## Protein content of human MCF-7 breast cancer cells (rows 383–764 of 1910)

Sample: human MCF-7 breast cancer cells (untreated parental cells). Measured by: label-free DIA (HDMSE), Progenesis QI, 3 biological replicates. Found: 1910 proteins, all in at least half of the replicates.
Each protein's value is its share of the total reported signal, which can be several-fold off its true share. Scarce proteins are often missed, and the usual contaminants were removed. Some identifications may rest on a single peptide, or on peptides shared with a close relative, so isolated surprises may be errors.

gene_name,name,abundance (%),seen_in
TXN,Thioredoxin,0.052,3/3
H2AC18,Histone H2A type 2-A,0.052,3/3
H2AJ,Histone H2A.J,0.052,3/3
AP2B1,AP-2 complex subunit beta,0.052,3/3
COPB1,Coatomer subunit beta,0.052,3/3
K7EKS7,Large ribosomal subunit protein eL22,0.052,3/3
H3BN98,40S ribosomal protein S15a,0.052,3/3
IARS1,"Isoleucine--tRNA ligase, cytoplasmic",0.052,3/3
SELENBP1,Methanethiol oxidase,0.052,3/3
KIF5B,Kinesin-1 heavy chain,0.052,3/3
C3,Complement C3,0.052,2/3
SLC25A31,ADP/ATP translocase 4,0.051,3/3
PAICS,Bifunctional phosphoribosylaminoimidazole carboxylase/phosphoribosylaminoimidazole succinocarboxamide synthetase,0.051,3/3
GFPT1,Glutamine--fructose-6-phosphate aminotransferase [isomerizing] 1,0.051,3/3
ETFA,"Electron transfer flavoprotein subunit alpha, mitochondrial",0.051,3/3
ECHS1,"Enoyl-CoA hydratase, mitochondrial",0.051,3/3
HNRNPD,Heterogeneous nuclear ribonucleoprotein D,0.051,3/3
HUWE1,E3 ubiquitin-protein ligase HUWE1,0.051,3/3
H1-6,Histone H1t,0.05,3/3
ABCC11,ATP-binding cassette sub-family C member 11,0.05,2/3
SYNE2,Nesprin-2,0.05,3/3
HSPA7,Putative heat shock 70 kDa protein 7,0.05,3/3
FLNC,Filamin-C,0.05,3/3
TPM2,Tropomyosin beta chain,0.05,3/3
RARS1,"Arginine--tRNA ligase, cytoplasmic",0.049,3/3
RPL11,Large ribosomal subunit protein uL5,0.049,3/3
TEX15,Testis-expressed protein 15,0.049,3/3
SYN1,Synapsin-1,0.049,3/3
SPTBN1,"Spectrin beta chain, non-erythrocytic 1",0.049,3/3
RAB3D,Ras-related protein Rab-3D,0.049,3/3
PSMD12,26S proteasome non-ATPase regulatory subunit 12,0.049,3/3
CALM1,Calmodulin-1,0.049,3/3
ANXA4,Annexin A4,0.049,3/3
ESD,S-formylglutathione hydrolase,0.049,3/3
RYR2,Ryanodine receptor 2,0.049,2/3
TRRAP,Transformation/transcription domain-associated protein,0.048,3/3
CALM3,Calmodulin-3,0.048,3/3
CDV3,Protein CDV3 homolog,0.048,3/3
MYH3,Myosin-3,0.048,2/3
RUVBL1,RuvB-like 1,0.048,3/3
ALDH18A1,Delta-1-pyrroline-5-carboxylate synthase,0.048,3/3
KRT7,"Keratin, type II cytoskeletal 7",0.048,3/3
OBSCN,Obscurin,0.048,2/3
EIF3B,Eukaryotic translation initiation factor 3 subunit B,0.048,3/3
LRRC59,Leucine-rich repeat-containing protein 59,0.048,3/3
TPD52L1,Tumor protein D53,0.048,3/3
H4C1,Histone H4,0.048,3/3
RPL13A,Large ribosomal subunit protein uL13,0.048,3/3
H2BC1,Histone H2B type 1-A,0.047,3/3
PTGES3,Prostaglandin E synthase 3,0.047,3/3
RPL8,Large ribosomal subunit protein uL2,0.047,3/3
RPS14,Small ribosomal subunit protein uS11,0.047,3/3
H1-1,Histone H1.1,0.047,3/3
HADH,"Hydroxyacyl-coenzyme A dehydrogenase, mitochondrial",0.047,3/3
FUS,RNA-binding protein FUS,0.047,3/3
CAPZA1,F-actin-capping protein subunit alpha-1,0.047,3/3
YBX1,Y-box-binding protein 1,0.047,3/3
ITPR1,"Inositol 1,4,5-trisphosphate-gated calcium channel ITPR1",0.047,2/3
PABPC3,Polyadenylate-binding protein 3,0.047,3/3
DYNC2H1,Cytoplasmic dynein 2 heavy chain 1,0.047,3/3
VPS13C,Intermembrane lipid transfer protein VPS13C,0.046,3/3
SPTBN4,"Spectrin beta chain, non-erythrocytic 4",0.046,3/3
CLIC1,Chloride intracellular channel protein 1,0.046,3/3
OTOA,Otoancorin,0.046,2/3
CSDE1,Cold shock domain-containing protein E1,0.046,3/3
SART1,U4/U6.U5 tri-snRNP-associated protein 1,0.045,3/3
RAB3A,Ras-related protein Rab-3A,0.045,3/3
EIF4G1,Eukaryotic translation initiation factor 4 gamma 1,0.045,3/3
RAB11A,Ras-related protein Rab-11A,0.045,3/3
HNRNPAB,Heterogeneous nuclear ribonucleoprotein A/B,0.045,3/3
FTH1,Ferritin heavy chain,0.045,3/3
OAT,"Ornithine aminotransferase, mitochondrial",0.045,3/3
RNF213,E3 ubiquitin-protein ligase RNF213,0.045,2/3
PAK2,Serine/threonine-protein kinase PAK 2,0.045,3/3
RAB11B,Ras-related protein Rab-11B,0.045,3/3
PSMA2,Proteasome subunit alpha type,0.044,3/3
F8,Coagulation factor VIII,0.044,3/3
HECTD4,Probable E3 ubiquitin-protein ligase HECTD4,0.044,2/3
ACTR2,Actin-related protein 2,0.044,3/3
EFTUD2,116 kDa U5 small nuclear ribonucleoprotein component,0.044,3/3
FUBP1,Far upstream element binding protein 1,0.044,3/3
FBP1,"Fructose-1,6-bisphosphatase 1",0.044,3/3
NUMA1,Nuclear mitotic apparatus protein 1,0.044,3/3
HNRNPCL1,Heterogeneous nuclear ribonucleoprotein C-like 1,0.044,3/3
GOT1,"Aspartate aminotransferase, cytoplasmic",0.044,3/3
HNRNPCL2,Heterogeneous nuclear ribonucleoprotein C-like 2,0.043,3/3
HNRNPCL3,Heterogeneous nuclear ribonucleoprotein C-like 3,0.043,3/3
BLVRB,Flavin reductase (NADPH),0.043,3/3
GFAP,Glial fibrillary acidic protein,0.043,3/3
DDX39A,ATP-dependent RNA helicase DDX39A,0.043,3/3
USP14,Ubiquitin carboxyl-terminal hydrolase 14,0.043,3/3
XPOT,Exportin-T,0.043,3/3
PSMB4,Proteasome subunit beta type-4,0.043,3/3
ARL3,ADP-ribosylation factor-like protein 3,0.043,3/3
KTN1,Kinectin,0.043,3/3
RAB3C,Ras-related protein Rab-3C,0.043,3/3
HNRNPR,Heterogeneous nuclear ribonucleoprotein R,0.043,3/3
RAB3B,Ras-related protein Rab-3B,0.042,3/3
RAB13,Ras-related protein Rab-13,0.042,3/3
PTBP3,Polypyrimidine tract-binding protein 3,0.042,3/3
ASS1,Argininosuccinate synthase,0.042,3/3
OLA1,Obg-like ATPase 1,0.042,3/3
STMN1,Stathmin,0.042,3/3
RPN2,Dolichyl-diphosphooligosaccharide--protein glycosyltransferase subunit 2,0.042,3/3
A0A7I2V2H3,Proteasome subunit alpha type,0.042,3/3
CCDC88A,Coiled-coil domain containing 88A,0.042,2/3
ESYT1,Extended synaptotagmin-1,0.042,3/3
RPL28,Large ribosomal subunit protein eL28,0.042,3/3
CFAP58,Cilia- and flagella-associated protein 58,0.042,3/3
HSD17B10,3-hydroxyacyl-CoA dehydrogenase type-2,0.041,3/3
H2BK1,Histone H2B type 2-K1,0.041,3/3
PSMB5,Proteasome subunit beta type-5,0.041,3/3
GPD2,"Glycerol-3-phosphate dehydrogenase, mitochondrial",0.041,3/3
DDB1,DNA damage-binding protein 1,0.041,3/3
APEX1,DNA repair nuclease/redox regulator APEX1,0.041,3/3
APRT,Adenine phosphoribosyltransferase,0.041,3/3
SETX,Probable helicase senataxin,0.041,3/3
MYH2,Myosin-2,0.041,2/3
SMC1A,Structural maintenance of chromosomes protein 1A,0.041,3/3
AP1G1,AP-1 complex subunit gamma-1,0.041,3/3
FAM120A,Constitutive coactivator of PPAR-gamma-like protein 1,0.041,3/3
SERBP1,SERPINE1 mRNA-binding protein 1,0.041,3/3
TEP1,Telomerase associated protein 1,0.04,2/3
ILF2,Interleukin enhancer binding factor 2,0.04,3/3
MATR3,Matrin 3,0.04,3/3
ACLY,ATP-citrate synthase,0.04,3/3
RAB39B,Ras-related protein Rab-39B,0.04,3/3
HMGB2,High mobility group protein B2,0.04,3/3
HSPE1-MOB4,10 kDa heat shock protein_ mitochondrial,0.04,3/3
IMPDH,Inosine-5'-monophosphate dehydrogenase,0.04,3/3
RAB37,Ras-related protein Rab-37,0.04,3/3
NUDC,Nuclear migration protein nudC,0.04,3/3
RAB4A,Ras-related protein Rab-4A,0.04,3/3
UGGT1,UDP-glucose:glycoprotein glucosyltransferase 1,0.04,3/3
CPT1A,"Carnitine O-palmitoyltransferase 1, liver isoform",0.04,3/3
IMPDH2,Inosine-5'-monophosphate dehydrogenase,0.04,3/3
PREX1,"Phosphatidylinositol 3,4,5-trisphosphate-dependent Rac exchanger 1 protein",0.04,3/3
USP34,Ubiquitin carboxyl-terminal hydrolase 34,0.04,2/3
PCBP3,Poly(rC)-binding protein 3,0.04,3/3
RAB4B,Ras-related protein Rab-4B,0.039,3/3
LARS1,leucine--tRNA ligase,0.039,3/3
GOLGA4,Golgi autoantigen_ golgin subfamily a_ 4_ isoform CRA_a,0.039,3/3
EIF2S1,Eukaryotic translation initiation factor 2 subunit 1,0.039,3/3
RAB33B,RAB33B_ member RAS oncogene family,0.039,3/3
RAB39A,Ras-related protein Rab-39A,0.039,3/3
RAB12,RAB12_ member RAS oncogene family,0.039,3/3
RAB43,RAB43_ member RAS oncogene family,0.039,3/3
RAB30,Ras-related protein Rab-30,0.039,3/3
TXNRD1,"Thioredoxin reductase 1, cytoplasmic",0.039,3/3
PRPF8,Pre-mRNA processing factor 8,0.039,3/3
ACO2,Aconitase 2,0.039,3/3
EPPK1,Epiplakin 1,0.039,3/3
DNAH14,Dynein axonemal heavy chain 14,0.039,3/3
RPL27A,Large ribosomal subunit protein uL15,0.039,3/3
CDH23,Cadherin-23,0.039,3/3
EIF3E,Eukaryotic translation initiation factor 3 subunit E,0.039,3/3
RPS27,Small ribosomal subunit protein eS27,0.038,3/3
TMED10,Transmembrane emp24 domain-containing protein 10,0.038,3/3
ACTR1A,Alpha-centractin,0.038,3/3
ILF3,Interleukin enhancer-binding factor 3,0.038,3/3
H0YGG7,ADP-ribosylation factor 1,0.038,3/3
PARK7,Parkinson disease protein 7,0.038,3/3
DDX3X,ATP-dependent RNA helicase DDX3X,0.038,3/3
RPL17,Large ribosomal subunit protein uL22,0.038,3/3
RPL17-C18orf32,Large ribosomal subunit protein uL22,0.038,3/3
HPRT1,Hypoxanthine-guanine phosphoribosyltransferase,0.038,3/3
ST13,Hsc70-interacting protein,0.038,3/3
G3BP1,G3BP stress granule assembly factor 1,0.038,3/3
PPA2,"Inorganic pyrophosphatase 2, mitochondrial",0.038,3/3
RPL21,Large ribosomal subunit protein eL21,0.037,3/3
RPL10,Large ribosomal subunit protein uL16,0.037,3/3
ERP29,Endoplasmic reticulum resident protein 29,0.037,3/3
DMD,Dystrophin,0.037,3/3
ANP32A,Acidic leucine-rich nuclear phosphoprotein 32 family member,0.037,3/3
DNAH7,Dynein axonemal heavy chain 7,0.037,3/3
SRSF6,Serine/arginine-rich splicing factor 6,0.037,3/3
PYGB,"Glycogen phosphorylase, brain form",0.037,3/3
SPTAN1,"Spectrin alpha chain, non-erythrocytic 1",0.037,3/3
EIF3C,Eukaryotic translation initiation factor 3 subunit C,0.037,3/3
AIFM1,Apoptosis inducing factor mitochondria associated 1,0.036,3/3
EIF3CL,Eukaryotic translation initiation factor 3 subunit C-like protein,0.036,3/3
MYH9,Myosin-9,0.036,3/3
APC,Adenomatous polyposis coli protein,0.036,3/3
H3BNC9,Small ribosomal subunit protein eS17,0.036,3/3
PSMA6,Proteasome subunit alpha type,0.036,3/3
DLST,"Dihydrolipoyllysine-residue succinyltransferase component of 2-oxoglutarate dehydrogenase complex, mitochondrial",0.036,3/3
BZW1,eIF5-mimic protein 2,0.036,3/3
PDCD6IP,Programmed cell death 6-interacting protein,0.036,3/3
BCAP31,B-cell receptor-associated protein 31,0.036,2/3
MYH11,Myosin-11,0.036,3/3
DENND2B,DENN domain-containing protein 2B,0.036,3/3
WDR1,WD repeat-containing protein 1,0.036,3/3
PSMA3,Proteasome subunit alpha type-3,0.036,3/3
CNTRL,Centriolin,0.036,3/3
YARS1,"Tyrosine--tRNA ligase, cytoplasmic",0.036,3/3
PSMC4,26S proteasome regulatory subunit 6B,0.035,3/3
KIF5C,Kinesin heavy chain isoform 5C,0.035,3/3
NARS1,"Asparagine--tRNA ligase, cytoplasmic",0.035,3/3
SUMO3,SMT3 suppressor of mif two 3 homolog 3 (Yeast)_ isoform CRA_d,0.035,3/3
TAF15,TATA-binding protein-associated factor 2N,0.035,3/3
GLO1,Lactoylglutathione lyase,0.035,3/3
PNP,Purine nucleoside phosphorylase,0.035,3/3
UQCRC2,"Cytochrome b-c1 complex subunit 2, mitochondrial",0.035,3/3
UTRN,Utrophin,0.035,2/3
HYDIN,Hydrocephalus-inducing protein homolog,0.035,3/3
VPS13A,Intermembrane lipid transfer protein VPS13A,0.035,2/3
S100A11,Protein S100-A11,0.035,3/3
COPB2,Coatomer subunit beta',0.035,3/3
PSMC6,Proteasome 26S subunit_ ATPase 6,0.034,3/3
SEC22B,Vesicle-trafficking protein SEC22b,0.034,3/3
GOT2,"Aspartate aminotransferase, mitochondrial",0.034,3/3
PTBP2,Polypyrimidine tract-binding protein 2,0.034,3/3
RIN2,Ras and Rab interactor 2,0.034,2/3
RAB5C,Ras-related protein Rab-5C,0.034,3/3
CUL4A,Cullin-4A,0.034,3/3
PFKM,"ATP-dependent 6-phosphofructokinase, muscle type",0.034,3/3
VPS13B,Intermembrane lipid transfer protein VPS13B,0.034,2/3
RUVBL2,RuvB-like 2,0.034,3/3
HSD17B4,Hydroxysteroid 17-beta dehydrogenase 4,0.034,3/3
ALMS1,ALMS1 centrosome and basal body associated protein,0.034,2/3
ETFB,Electron transfer flavoprotein subunit beta,0.034,3/3
AKAP9,A-kinase anchor protein 9,0.034,3/3
ST13P4,Putative protein FAM10A4,0.034,3/3
IMMT,MICOS complex subunit MIC60,0.033,3/3
CAD,CAD protein,0.033,3/3
CBR1,Carbonyl reductase [NADPH] 1,0.033,3/3
RBBP4,Histone-binding protein RBBP4,0.033,3/3
MT-CO2,Cytochrome c oxidase subunit 2,0.033,3/3
CHD6,Chromodomain-helicase-DNA-binding protein 6,0.033,2/3
CKAP5,Cytoskeleton-associated protein 5,0.033,3/3
TDRD6,Tudor domain-containing protein 6,0.033,2/3
AKR1C2,Aldo-keto reductase family 1 member C2,0.033,3/3
DSTN,Destrin,0.033,3/3
BLTP1,Bridge-like lipid transfer protein family member 1,0.033,3/3
UNC13B,Unc-13 homolog B,0.033,2/3
MTUS2,Microtubule-associated tumor suppressor candidate 2,0.033,3/3
UBR4,E3 ubiquitin-protein ligase UBR4,0.033,3/3
EHD1,EH domain containing 1,0.033,3/3
CEP350,Centrosomal protein 350,0.033,2/3
LDHAL6B,L-lactate dehydrogenase A-like 6B,0.033,3/3
NAA16,"N-alpha-acetyltransferase 16, NatA auxiliary subunit",0.033,3/3
DNAH12,Dynein axonemal heavy chain 12,0.033,2/3
COPG1,Coatomer subunit gamma-1,0.033,3/3
RBBP7,Histone-binding protein RBBP7,0.033,3/3
MYH14,Myosin-14,0.032,3/3
U2AF2,Splicing factor U2AF 65 kDa subunit,0.032,3/3
DEK,Protein DEK,0.032,3/3
ANP32B,Acidic leucine-rich nuclear phosphoprotein 32 family member B,0.032,3/3
AKR1C1,Aldo-keto reductase family 1 member C1,0.032,3/3
FH,"Fumarate hydratase, mitochondrial",0.032,3/3
RPS17,Small ribosomal subunit protein eS17,0.032,3/3
TSC2,TSC complex subunit 2,0.032,2/3
CROCC,Rootletin,0.032,3/3
SRRT,Serrate RNA effector molecule homolog,0.032,3/3
PDXK,Pyridoxal kinase,0.032,3/3
PRPF40A,Pre-mRNA processing factor 40 homolog A,0.032,3/3
ARHGAP1,Rho GTPase-activating protein 1,0.032,3/3
IDH1,Isocitrate dehydrogenase [NADP] cytoplasmic,0.032,3/3
RPS10,Small ribosomal subunit protein eS10,0.032,3/3
DNAH1,Dynein axonemal heavy chain 1,0.032,2/3
OPA1,Dynamin-like 120 kDa protein_ mitochondrial,0.032,3/3
PDE4DIP,Phosphodiesterase 4D interacting protein,0.032,3/3
KPNB1,Importin subunit beta-1,0.031,3/3
LRRK2,Leucine-rich repeat serine/threonine-protein kinase 2,0.031,3/3
HNRNPL,Heterogeneous nuclear ribonucleoprotein L,0.031,3/3
RAB5A,Ras-related protein Rab-5A,0.031,3/3
NIPSNAP2,Protein NipSnap homolog 2,0.031,2/3
COL12A1,Collagen alpha-1(XII) chain,0.031,3/3
DHX57,Putative ATP-dependent RNA helicase DHX57,0.031,2/3
CRABP1,Cellular retinoic acid-binding protein 1,0.031,3/3
PPP2R1A,Protein phosphatase 2 scaffold subunit Aalpha,0.031,3/3
PYGM,"Glycogen phosphorylase, muscle form",0.031,3/3
MAP4,Microtubule-associated protein,0.031,3/3
SACS,Sacsin,0.031,2/3
EIF2S3,Eukaryotic translation initiation factor 2 subunit 3,0.031,3/3
ARCN1,Coatomer subunit delta,0.031,3/3
IQGAP2,IQ motif containing GTPase activating protein 2,0.031,2/3
PPIAL4F,Peptidyl-prolyl cis-trans isomerase A-like 4F,0.031,2/3
ARPC4,Actin-related protein 2/3 complex subunit 4,0.03,3/3
ARPC4-TTLL3,Actin-related protein 2/3 complex subunit 4,0.03,3/3
USP7,Ubiquitin carboxyl-terminal hydrolase 7,0.03,3/3
CAPRIN1,Caprin-1,0.03,3/3
RRAGB,Ras-related GTP-binding protein B,0.03,2/3
ME1,NADP-dependent malic enzyme,0.03,3/3
RRAGA,Ras-related GTP-binding protein A,0.03,2/3
RANBP1,Ran-specific GTPase-activating protein,0.03,2/3
PSMD1,26S proteasome non-ATPase regulatory subunit 1,0.03,3/3
DDOST,Dolichyl-diphosphooligosaccharide--protein glycosyltransferase 48 kDa subunit,0.03,3/3
HEXB,Beta-hexosaminidase subunit beta,0.03,3/3
M0QYT0,RRM domain-containing protein,0.03,3/3
HMGB3,High mobility group box 3,0.03,3/3
CSTB,Cystatin-B,0.03,3/3
RPS27L,40S ribosomal protein S27,0.03,3/3
SNRNP200,U5 small nuclear ribonucleoprotein 200 kDa helicase,0.029,3/3
YBX3,Y-box-binding protein 3,0.029,3/3
LASP1,LIM and SH3 protein 1,0.029,3/3
SAR1A,Small COPII coat GTPase SAR1A,0.029,3/3
EIF4G3,Eukaryotic translation initiation factor 4 gamma 3,0.029,3/3
PSMA8,Proteasome subunit alpha-type 8,0.029,3/3
TOPAZ1,Protein TOPAZ1,0.029,3/3
DDX3Y,ATP-dependent RNA helicase DDX3Y,0.029,3/3
AQR,RNA helicase aquarius,0.029,3/3
ESYT2,Extended synaptotagmin-2,0.029,3/3
RPS10-NUDT3,diphosphoinositol-polyphosphate diphosphatase,0.029,3/3
MYH7,Myosin-7,0.029,2/3
NSD1,"Histone-lysine N-methyltransferase, H3 lysine-36 specific",0.029,2/3
ARHGEF11,Rho guanine nucleotide exchange factor 11,0.029,2/3
NCOR1,Nuclear receptor corepressor 1,0.029,2/3
VN1R5,Vomeronasal type-1 receptor 5,0.029,3/3
DARS1,"Aspartate--tRNA ligase, cytoplasmic",0.029,3/3
PPFIA2,Liprin-alpha-2,0.029,3/3
RASEF,Ras and EF-hand domain-containing protein,0.028,2/3
LAMP1,Lysosome-associated membrane glycoprotein 1,0.028,3/3
PSMD3,26S proteasome non-ATPase regulatory subunit 3,0.028,3/3
DNAH8,Dynein axonemal heavy chain 8,0.028,2/3
MAP4K2,Mitogen-activated protein kinase kinase kinase kinase 2,0.028,2/3
SMC3,Structural maintenance of chromosomes protein 3,0.028,3/3
RBMX,"RNA-binding motif protein, X chromosome",0.028,3/3
TMPO,"Lamina-associated polypeptide 2, isoform alpha",0.028,3/3
SFXN1,Sideroflexin-1,0.028,3/3
CRYBG3,Very large A-kinase anchor protein,0.028,2/3
USP9Y,Ubiquitin carboxyl-terminal hydrolase 9Y,0.028,2/3
SRRM2,Serine/arginine repetitive matrix protein 2,0.028,3/3
RPS15,40S ribosomal protein S15,0.028,3/3
HNRNPDL,Heterogeneous nuclear ribonucleoprotein D-like,0.028,3/3
FANCM,Fanconi anemia group M protein,0.028,2/3
SND1,Staphylococcal nuclease domain-containing protein 1,0.028,3/3
GLRX3,Glutaredoxin-3,0.028,3/3
SNX2,Sorting nexin-2,0.028,3/3
SMCHD1,Structural maintenance of chromosomes flexible hinge domain containing 1,0.028,2/3
SERPINB1,Leukocyte elastase inhibitor,0.028,3/3
LAMP2,Lysosomal associated membrane protein 2,0.028,2/3
DOCK7,Dedicator of cytokinesis protein 7,0.028,3/3
EIF2S2,Eukaryotic translation initiation factor 2 subunit 2,0.028,3/3
USP5,Ubiquitin carboxyl-terminal hydrolase 5,0.028,3/3
CLUH,Clustered mitochondria homolog,0.028,3/3
EIF2S3B,Eukaryotic translation initiation factor 2 subunit 3B,0.028,3/3
DNAJA1,DnaJ homolog subfamily A member 1,0.028,3/3
KHSRP,Far upstream element-binding protein 2,0.028,3/3
TOMM70,Mitochondrial import receptor subunit TOM70,0.027,3/3
PDCD4,Programmed cell death protein 4,0.027,3/3
H2AC1,Histone H2A type 1-A,0.027,3/3
H2AX,Histone H2AX,0.027,3/3
SAR1B,GTP-binding protein SAR1b,0.027,3/3
ATP1A2,Sodium/potassium-transporting ATPase subunit alpha,0.027,3/3
INF2,Inverted formin 2,0.027,3/3
CDK1,Cyclin-dependent kinase 1,0.027,3/3
RANBP2,E3 SUMO-protein ligase RanBP2,0.027,2/3
SUGP2,SURP and G-patch domain containing 2,0.027,2/3
PYGL,"Glycogen phosphorylase, liver form",0.027,3/3
TNS1,Tensin 1,0.027,2/3
SRSF4,Serine/arginine-rich splicing factor 4,0.027,3/3
NANS,N-acetylneuraminate-9-phosphate synthase,0.027,3/3
STMN2,Stathmin-2,0.027,3/3
UGP2,UTP--glucose-1-phosphate uridylyltransferase,0.027,2/3
MTCL2,Microtubule cross-linking factor 2,0.027,2/3
EIF4G2,Eukaryotic translation initiation factor 4 gamma 2,0.027,3/3
TPR,Nucleoprotein TPR,0.027,2/3
DDX6,Probable ATP-dependent RNA helicase DDX6,0.027,3/3
KNTC1,Kinetochore-associated protein 1,0.027,2/3
OSBPL8,Oxysterol-binding protein-related protein 8,0.027,2/3
L1RE1,LINE-1 retrotransposable element ORF1 protein,0.026,3/3
LYST,Lysosomal-trafficking regulator,0.026,3/3
ATP1A1,Sodium/potassium-transporting ATPase subunit alpha-1,0.026,3/3
KIDINS220,Kinase D interacting substrate 220,0.026,3/3
TMED9,Transmembrane emp24 domain-containing protein 9,0.026,3/3
TARS1,"Threonine--tRNA ligase 1, cytoplasmic",0.026,3/3
SNRPD3,Small nuclear ribonucleoprotein Sm D3,0.026,3/3
RGPD6,RANBP2 like and GRIP domain containing 6,0.026,2/3
PCLO,Protein piccolo,0.026,2/3
RGPD5,RANBP2-like and GRIP domain-containing protein 5/6,0.026,2/3
RGPD8,RANBP2 like and GRIP domain containing 8,0.026,2/3
USP9X,Ubiquitin carboxyl-terminal hydrolase 9X,0.026,2/3
DNAH17,Dynein axonemal heavy chain 17,0.026,2/3
ACO1,Cytoplasmic aconitate hydratase,0.026,3/3
STK24,Serine/threonine-protein kinase 24,0.026,2/3
CDKL5,Cyclin dependent kinase like 5,0.026,2/3
SYNE1,Nesprin-1,0.026,2/3
VAPB,Vesicle-associated membrane protein-associated protein B/C,0.026,3/3
SUCLG2,"Succinate--CoA ligase [GDP-forming] subunit beta, mitochondrial",0.026,3/3
K7ERI8,Ras-related protein Rab-5C,0.026,3/3
PSPC1,Paraspeckle component 1,0.026,3/3